# TTLL12 Tubulin tyrosine ligase like 12, Felis catus

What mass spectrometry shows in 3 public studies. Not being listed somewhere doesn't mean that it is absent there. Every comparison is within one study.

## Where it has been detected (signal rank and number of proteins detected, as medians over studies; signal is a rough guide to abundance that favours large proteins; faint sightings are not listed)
oocytes  rank 740 of 3200 (1 study)
renal medulla  rank 870 of 2400 (1 study)
connective tissue  rank 780 of 1800 (1 study)
renal cortex  rank 1300 of 2600 (1 study)